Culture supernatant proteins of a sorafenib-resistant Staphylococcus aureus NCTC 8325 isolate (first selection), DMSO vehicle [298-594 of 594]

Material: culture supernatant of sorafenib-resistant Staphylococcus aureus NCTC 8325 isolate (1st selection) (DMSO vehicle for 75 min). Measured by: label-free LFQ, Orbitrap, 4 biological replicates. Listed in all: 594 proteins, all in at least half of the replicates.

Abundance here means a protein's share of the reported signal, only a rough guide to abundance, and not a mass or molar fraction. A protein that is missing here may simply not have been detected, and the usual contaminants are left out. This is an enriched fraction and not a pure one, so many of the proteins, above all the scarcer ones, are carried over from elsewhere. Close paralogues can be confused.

Ribonuclease J 1 (rnj1): 0.046%; Metal-staphylopine-binding protein CntA (cntA): 0.046%; 2,3-bisphosphoglycerate-independent phosphoglycerate mutase (gpmI): 0.046%; Catabolite control protein A (SAOUHSC_01850): 0.044%; S1 RNA binding domain protein (SAOUHSC_02297): 0.044%; Acid sugar phosphatase (nagD): 0.044%; Glucose-6-phosphate 1-dehydrogenase (zwf): 0.044%; Bacteriophage L54a, antirepressor, putative (SAOUHSC_02080): 0.044%; Tryptophan--tRNA ligase (trpS): 0.044%; ATP-dependent 6-phosphofructokinase (pfkA): 0.043%; ATP-dependent zinc metalloprotease FtsH (ftsH): 0.043%; DNA gyrase subunit A (gyrA): 0.043%; Serine protease SplE (splE): 0.043%; Aminopeptidase PepS, putative (SAOUHSC_02092): 0.043%; Aspartate--tRNA ligase (aspS): 0.043%; Peptide chain release factor 1 (prfA): 0.043%; Leucine--tRNA ligase (leuS): 0.042%; Phosphopentomutase (deoB): 0.041%; Large ribosomal subunit assembly factor BipA (bipA): 0.041%; Coenzyme A disulfide reductase (cdr): 0.041%; Co-chaperonin GroES (groES): 0.04%; Transcription elongation factor GreA (greA): 0.04%; CamS family sex pheromone protein (SAOUHSC_02121): 0.04%.
Chorismate mutase domain-containing protein (SAOUHSC_01852): 0.04%; Putative long chain fatty acid-CoA ligase VraA (SAOUHSC_01846): 0.039%; Penicillin-binding protein 2 (SAOUHSC_01467): 0.039%; Proline dipeptidase, putative (SAOUHSC_01626): 0.039%; Uncharacterized protein (SAOUHSC_01192): 0.039%; thioredoxin-dependent peroxiredoxin (SAOUHSC_01999): 0.039%; ABC transporter, ATP-binding protein, putative (SAOUHSC_00847): 0.038%; PepSY domain-containing protein (SAOUHSC_00356): 0.038%; Chaperone protein ClpB (clpB): 0.038%; HIT domain-containing protein (SAOUHSC_01968): 0.038%; Phosphate acyltransferase (plsX): 0.038%; Probable CtpA-like serine protease (SAOUHSC_01427): 0.038%; ribonucleoside-diphosphate reductase (SAOUHSC_00743): 0.037%; UPF0173 metal-dependent hydrolase SAOUHSC_01815 (SAOUHSC_01815): 0.037%; Adenylosuccinate synthetase (purA): 0.037%; ABC transporter, ATP-binding protein, putative (SAOUHSC_01392): 0.036%; Urocanate hydratase (hutU): 0.035%; Transcription termination/antitermination protein NusG (nusG): 0.035%; Peptide deformylase (def): 0.035%; Phage portal protein, SPP1 family (SAOUHSC_02048): 0.035%; Phi PV83 orf 20-like protein (SAOUHSC_02069): 0.035%; VOC domain-containing protein (SAOUHSC_01415): 0.035%; Uncharacterized epimerase/dehydratase SAOUHSC_00535 (SAOUHSC_00535): 0.035%.
Transcriptional regulator, putative (SAOUHSC_02583): 0.035%; Delta-aminolevulinic acid dehydratase (hemB): 0.035%; Ribosome-binding ATPase YchF (ychF): 0.035%; ABC transporter periplasmic binding protein, putative (SAOUHSC_02430): 0.034%; Fe/B12 periplasmic-binding domain-containing protein (SAOUHSC_02554): 0.033%; 3-hydroxyacyl-[acyl-carrier-protein] dehydratase FabZ (fabZ): 0.033%; Hypoxanthine phosphoribosyltransferase (SAOUHSC_00485): 0.033%; Alanine--tRNA ligase (alaS): 0.033%; Diacetyl reductase [(S)-acetoin forming] (SAOUHSC_00086): 0.033%; Cell shape-determining protein MreC (SAOUHSC_01759): 0.033%; Delta-hemolysin (hld): 0.033%; Translation initiation factor IF-3 (infC): 0.032%; pyridoxal kinase (SAOUHSC_00562): 0.032%; Ornithine carbamoyltransferase (argF): 0.032%; Tyrosine--tRNA ligase (tyrS): 0.031%; Regulatory protein MsrR (msrR): 0.031%; Phi ETA orf 25-like protein (SAOUHSC_02064): 0.03%; Glucokinase (SAOUHSC_01646): 0.03%; Cof-type HAD-IIB family hydrolase (SAOUHSC_02396): 0.03%; YbbR-like domain-containing protein (SAOUHSC_02406): 0.03%; EVE domain-containing protein (SAOUHSC_02383): 0.03%; Methionine aminopeptidase (map): 0.029%; Uncharacterized N-acetyltransferase SAOUHSC_01138 (SAOUHSC_01138): 0.029%.
NH(3)-dependent NAD(+) synthetase (nadE): 0.029%; D-lactate dehydrogenase (SAOUHSC_02830): 0.029%; Uncharacterized protein (SAOUHSC_01365): 0.029%; Flotillin-like protein FloA (floA): 0.028%; DNA gyrase subunit B (gyrB): 0.028%; Nicotinate phosphoribosyltransferase (SAOUHSC_02133): 0.028%; Serine protease HtrA-like (SAOUHSC_01838): 0.028%; ATP synthase gamma chain (atpG): 0.028%; PhiETA ORF57-like protein (SAOUHSC_02028): 0.028%; Aminotransferase class I/classII large domain-containing protein (SAOUHSC_02158): 0.028%; Biotin carboxyl carrier protein of acetyl-CoA carboxylase (SAOUHSC_01624): 0.027%; Putative long chain fatty acid-CoA ligase VraA (SAOUHSC_02929): 0.027%; Amino acid ABC transporter substrate-binding protein (SAOUHSC_02699): 0.027%; Enoyl reductase (ER) domain-containing protein (SAOUHSC_02447): 0.027%; Putative aldehyde dehydrogenase (SAOUHSC_02363): 0.027%; Phosphoglucomutase (pgcA): 0.027%; Alanine dehydrogenase 1 (ald1): 0.027%; Molybdenum ABC transporter, periplasmic molybdate-binding protein (SAOUHSC_02549): 0.027%; Biotin carboxylase (SAOUHSC_01623): 0.026%; CAP domain-containing protein (SAOUHSC_01332): 0.026%; Glutamate-1-semialdehyde 2,1-aminomutase 2 (hemL2): 0.026%; Uncharacterized protein (SAOUHSC_02724): 0.025%; UDP-N-acetylmuramate--L-alanine ligase (murC): 0.025%.
Arginine deiminase (arcA): 0.025%; Fe-S cluster assembly protein SufD (SAOUHSC_00848): 0.024%; ATP-dependent protease ATPase subunit HslU (hslU): 0.024%; DivIVA domain-containing protein (SAOUHSC_01158): 0.024%; PhnB-like domain-containing protein (SAOUHSC_02912): 0.024%; ZinT domain-containing protein (SAOUHSC_02690): 0.024%; Excalibur calcium-binding domain-containing protein (SAOUHSC_01918): 0.024%; Probable endonuclease 4 (nfo): 0.024%; Glutaryl-CoA dehydrogenase (SAOUHSC_00197): 0.024%; DEAD-box ATP-dependent RNA helicase CshA (cshA): 0.023%; Dihydroorotase (pyrC): 0.023%; Uridylate kinase (pyrH): 0.023%; 3-methyl-2-oxobutanoate hydroxymethyltransferase (panB): 0.023%; ATP-dependent Clp protease ATP-binding subunit ClpL (clpL): 0.023%; Uncharacterized lipoprotein SAOUHSC_02650 (SAOUHSC_02650): 0.023%; Extracellular matrix protein-binding protein emp (emp): 0.023%; 3-hydroxy-3-methylglutaryl coenzyme A reductase (SAOUHSC_02859): 0.023%; Enoyl-[acyl-carrier-protein] reductase [NADPH] FabI (fabI): 0.022%; Uncharacterized protein (SAOUHSC_01324): 0.022%; Ribose-phosphate pyrophosphokinase (prs): 0.022%; UDP-N-acetylmuramoylalanine--D-glutamate ligase (murD): 0.022%; 5'-methylthioadenosine/S-adenosylhomocysteine nucleosidase (mtnN): 0.022%; Uncharacterized protein SAOUHSC_02143 (SAOUHSC_02143): 0.022%.
succinate dehydrogenase (SAOUHSC_01105): 0.022%; DNA polymerase (SAOUHSC_01797): 0.022%; DNA-binding protein (SAOUHSC_00369): 0.021%; Alanine racemase 1 (alr1): 0.021%; Helix-turn-helix DNA binding protein (SAOUHSC_02062): 0.021%; DNA-binding protein (SAOUHSC_00106): 0.021%; Chaperone protein DnaJ (dnaJ): 0.021%; Phage major capsid protein, HK97 family (SAOUHSC_02191): 0.02%; Glyceraldehyde-3-phosphate dehydrogenase (SAOUHSC_01794): 0.02%; Mannitol-1-phosphate 5-dehydrogenase (mtlD): 0.02%; NADP-dependent oxidoreductase domain-containing protein (SAOUHSC_02460): 0.02%; DNA topoisomerase 4 subunit A (parC): 0.02%; Serine/threonine-protein kinase PrkC (SAOUHSC_01187): 0.019%; Signal recognition particle receptor FtsY (ftsY): 0.019%; N-acetylglucosamine-6-phosphate deacetylase (SAOUHSC_00710): 0.019%; Molybdopterin molybdenumtransferase (SAOUHSC_02542): 0.019%; 33 kDa chaperonin (hslO): 0.019%; Glutamyl aminopeptidase (SAOUHSC_01861): 0.019%; Protein translocase subunit SecA 1 (secA1): 0.019%; Lipid II isoglutaminyl synthase (glutamine-hydrolyzing) subunit GatD (gatD): 0.019%; Leucine aminopeptidase 3, chloroplastic (SAOUHSC_00879): 0.018%; HTH cro/C1-type domain-containing protein (SAOUHSC_01979): 0.018%; Acetyl-CoA carboxylase, biotin carboxyl carrier protein, putative (SAOUHSC_01710): 0.018%.
Cysteine--tRNA ligase (cysS): 0.018%; HTH-type transcriptional regulator SarZ (sarZ): 0.018%; UTP--glucose-1-phosphate uridylyltransferase (gtaB): 0.018%; Uncharacterized protein (SAOUHSC_02827): 0.018%; Elongation factor 4 (lepA): 0.018%; L-threonine dehydratase catabolic TdcB (tdcB): 0.018%; Pyrroline-5-carboxylate reductase (proC): 0.018%; Uncharacterized lipoprotein SAOUHSC_02788 (SAOUHSC_02788): 0.017%; NDxxF motif lipoprotein (SAOUHSC_00362): 0.017%; FMN oxidoreductase, putative (SAOUHSC_00893): 0.017%; Uncharacterized protein (SAOUHSC_01499): 0.017%; HPr kinase/phosphorylase (hprK): 0.017%; Phi PVL orf 39-like protein (SAOUHSC_02074): 0.017%; Porphobilinogen deaminase (hemC): 0.016%; Oligopeptidase F (SAOUHSC_01383): 0.016%; Proline--tRNA ligase (proS): 0.016%; Calcineurin-like phosphoesterase domain-containing protein (SAOUHSC_01975): 0.016%; Iron-sulfur cluster repair protein ScdA (scdA): 0.016%; Pseudouridine synthase (SAOUHSC_01587): 0.016%; Xylose isomerase-like TIM barrel domain-containing protein (SAOUHSC_00181): 0.016%; Thioredoxin domain-containing protein (SAOUHSC_01860): 0.016%; Pseudouridine-5'-phosphate glycosidase (psuG): 0.016%; Signal peptidase I (SAOUHSC_00903): 0.016%.
Conserved hypothetical phage protein (SAOUHSC_02037): 0.016%; ATP synthase subunit delta (atpH): 0.016%; FPRL1 inhibitory protein (flr): 0.016%; Cell division protein SepF (sepF): 0.015%; N-acetylmuramoyl-L-alanine amidase, putative (SAOUHSC_02580): 0.015%; Transcriptional regulatory protein SrrA (srrA): 0.015%; DNA ligase (ligA): 0.015%; Heme ABC transporter permease (SAOUHSC_01084): 0.015%; Imidazolonepropionase (hutI): 0.015%; Large ribosomal subunit protein uL16 (rplP): 0.015%; NERD domain-containing protein (SAOUHSC_01908): 0.014%; Epimerase/dehydratase, putative (SAOUHSC_02737): 0.014%; 2,3-bisphosphoglycerate-dependent phosphoglycerate mutase (gpmA): 0.014%; Conserved virulence factor B (cvfB): 0.014%; tRNA uridine 5-carboxymethylaminomethyl modification enzyme MnmG (mnmG): 0.014%; NADP-dependent oxidoreductase domain-containing protein (SAOUHSC_00603): 0.014%; Molybdenum cofactor biosynthesis protein B (SAOUHSC_02544): 0.014%; Methionyl-tRNA formyltransferase (fmt): 0.014%; Lipoprotein (SAOUHSC_00844): 0.014%; Pseudouridine synthase (SAOUHSC_01163): 0.014%; Dynamin N-terminal domain-containing protein (SAOUHSC_01455): 0.014%; Response regulator protein VraR (vraR): 0.014%; Lipid II:glycine glycyltransferase (femX): 0.013%.
Staphylococcal superantigen-like 7 (ssl7): 0.013%; AB hydrolase-1 domain-containing protein (SAOUHSC_00616): 0.013%; phosphoenolpyruvate--glycerone phosphotransferase (SAOUHSC_00656): 0.013%; UPF0637 protein SAOUHSC_01054 (SAOUHSC_01054): 0.013%; Putative N-acetylmannosamine-6-phosphate 2-epimerase (nanE): 0.013%; Peptide methionine sulfoxide reductase MsrA 1 (msrA1): 0.013%; Penicillin-binding protein 3 (SAOUHSC_01652): 0.013%; (d)CMP kinase (SAOUHSC_01496): 0.013%; Pur operon repressor (SAOUHSC_00467): 0.013%; NADP-dependent oxidoreductase domain-containing protein (SAOUHSC_00712): 0.013%; UDP-N-acetylenolpyruvoylglucosamine reductase (murB): 0.013%; Guanylate kinase (gmk): 0.013%; tRNA-specific 2-thiouridylase MnmA (mnmA): 0.013%; Carbamoyl phosphate synthase large chain (carB): 0.012%; Protein from nitrogen regulatory protein P-II (GLNB) family (SAOUHSC_00452): 0.012%; S1 RNA binding domain protein (SAOUHSC_00483): 0.012%; Ribosome maturation factor RimM (rimM): 0.012%; Cysteine desulfurase (SAOUHSC_00849): 0.012%; HD domain-containing protein (SAOUHSC_01973): 0.012%; Aminoacyltransferase FemB (femB): 0.012%; Excinuclease ABC, B subunit (SAOUHSC_00776): 0.012%; Phi ETA orf 22-like protein (SAOUHSC_02217): 0.012%; L-lactate permease (SAOUHSC_00067): 0.012%.
Septation ring formation regulator EzrA (ezrA): 0.012%; N-acetyltransferase domain-containing protein (SAOUHSC_02370): 0.012%; Probable acetyl-CoA acyltransferase (SAOUHSC_00195): 0.012%; Cof-type HAD-IIB family hydrolase (SAOUHSC_01323): 0.012%; Phi ETA orf 63-like protein (SAOUHSC_02021): 0.012%; Octanoyltransferase LipM (lipM): 0.012%; Queuine tRNA-ribosyltransferase (tgt): 0.012%; Diaminopimelate decarboxylase (lysA): 0.011%; Carbamate kinase 1 (arcC1): 0.011%; Uncharacterized peptidase SAOUHSC_01816 (SAOUHSC_01816): 0.011%; PhoH-like protein (SAOUHSC_01673): 0.011%; Peptidase M16 C-terminal domain-containing protein (SAOUHSC_01255): 0.011%; Hydroxyacid dehydrogenase (SAOUHSC_01998): 0.011%; Isochorismatase-like domain-containing protein (SAOUHSC_02980): 0.011%; Phi ETA orf 55-like protein (SAOUHSC_02030): 0.011%; Iron-sulfur cluster carrier protein (SAOUHSC_02417): 0.011%; Alpha/beta hydrolase (SAOUHSC_02448): 0.011%; Helix-turn-helix domain protein (SAOUHSC_01575): 0.011%; DegV family protein (SAOUHSC_01433): 0.011%; Adenine phosphoribosyltransferase (apt): 0.011%; Cof-type HAD-IIB family hydrolase (SAOUHSC_00542): 0.011%; Histidine--tRNA ligase (hisS): 0.011%; Acetyl-coenzyme A carboxylase carboxyl transferase subunit alpha (accA): 0.011%.
Phi PVL orf 39-like protein (SAOUHSC_02223): 0.011%; GTP cyclohydrolase FolE2 (folE2): 0.011%; Oxygen-dependent choline dehydrogenase (betA): 0.011%; THUMP domain-containing protein (SAOUHSC_01460): 0.011%; Endoribonuclease MazF (mazF): 0.011%; Ribonuclease R (rnr): 0.011%; Lipid II isoglutaminyl synthase (glutamine-hydrolyzing) subunit MurT (murT): 0.011%; Glycerol-3-phosphate dehydrogenase [NAD(P)+] (gpsA): 0.01%; 6-phosphogluconate dehydrogenase, decarboxylating (SAOUHSC_02574): 0.01%; Leader peptide-processing serine protease (SAOUHSC_01949): 0.01%; 8-oxo-dGTP diphosphatase (SAOUHSC_02791): 0.01%; Immunodominant staphylococcal antigen B (isaB): 0.01%; 3'-5' exonuclease DinG (dinG): 0.01%; DUF86 domain-containing protein (SAOUHSC_00864): 0.0099%; nitrate reductase (quinone) (SAOUHSC_02681): 0.0097%; Nickel-binding protein NikA (nikA): 0.0096%; citrate synthase (unknown stereospecificity) (SAOUHSC_01802): 0.0096%; Sucrose-6-phosphate hydrolase (SAOUHSC_02268): 0.0095%; Probable tRNA sulfurtransferase (thiI): 0.0095%; Probable quinol oxidase subunit 1 (qoxB): 0.0094%; Transcriptional regulator, Fur, putative (SAOUHSC_01592): 0.0094%; Uncharacterized protein (SAOUHSC_01648): 0.0093%; Type II NADH:quinone oxidoreductase (SAOUHSC_00875): 0.0092%.
6,7-dimethyl-8-ribityllumazine synthase (ribH): 0.0092%; Acetyl-coenzyme A carboxylase carboxyl transferase subunit beta (accD): 0.0092%; Redox-sensing transcriptional repressor Rex (rex): 0.0091%; Phosphoribosylformylglycinamidine synthase subunit PurS (purS): 0.0091%; Peptidase M20 domain-containing protein 2 (SAOUHSC_02374): 0.009%; UDP-N-acetylmuramoyl-tripeptide--D-alanyl-D-alanine ligase (murF): 0.009%; Scaffold protein Nfu/NifU N-terminal domain-containing protein (SAOUHSC_01438): 0.0088%; Alpha-amylase (SAOUHSC_01601): 0.0088%; asparaginase (SAOUHSC_01497): 0.0087%; Uncharacterized hydrolase SAOUHSC_02900 (SAOUHSC_02900): 0.0086%; DUF3427 domain-containing protein (SAOUHSC_02790): 0.0085%; DUF1963 domain-containing protein (SAOUHSC_00838): 0.0085%; Threonylcarbamoyladenosine tRNA methylthiotransferase MtaB (SAOUHSC_01679): 0.0084%; Bifunctional protein PyrR (pyrR): 0.0084%; SDR family oxidoreductase (SAOUHSC_02604): 0.0084%; Histidine ammonia-lyase (hutH): 0.0084%; Phosphoribosylamine--glycine ligase (purD): 0.0083%; Transcription termination factor Rho (rho): 0.0083%; GTP pyrophosphokinase (SAOUHSC_01742): 0.0082%; tRNA pseudouridine synthase B (truB): 0.0081%; S-adenosylmethionine synthase (metK): 0.008%; Cytosolic protein (SAOUHSC_00406): 0.008%; Insulinase family protein (SAOUHSC_01256): 0.0079%.
DEAD-box ATP-dependent RNA helicase CshB (cshB): 0.0079%; Bifunctional protein GlmU (glmU): 0.0078%; Ribulose-5-phosphate reductase 1 (tarJ): 0.0078%; DUF47 domain-containing protein (SAOUHSC_00669): 0.0076%; N-acetyltransferase domain-containing protein (SAOUHSC_00605): 0.0076%; Gfo/Idh/MocA family oxidoreductase (SAOUHSC_00179): 0.0075%; Conserved hypothetical phage protein (SAOUHSC_02205): 0.0074%; Ribokinase (rbsK): 0.0074%; DNA topoisomerase 4 subunit B (parE): 0.0074%; Methylenetetrahydrofolate--tRNA-(uracil-5-)-methyltransferase TrmFO (trmFO): 0.0071%; DNA topoisomerase 1 (topA): 0.0068%; Probable dual-specificity RNA methyltransferase RlmN (rlmN): 0.0065%; Assimilatory nitrite reductase [NAD(P)H], large subunit, putative (SAOUHSC_02684): 0.0062%; GMP reductase (guaC): 0.0062%; DNA-directed DNA polymerase (SAOUHSC_00442): 0.0061%; TIGR00282 family metallophosphoesterase (SAOUHSC_01265): 0.0061%; Thiamine diphosphokinase (SAOUHSC_01190): 0.006%; FtsK domain-containing protein (SAOUHSC_01857): 0.006%; NADP-dependent oxidoreductase domain-containing protein (SAOUHSC_01907): 0.0058%; ABC transporter domain-containing protein (SAOUHSC_02820): 0.0052%; Teichoic acid ribitol-phosphate polymerase TarL (tarL): 0.0049%.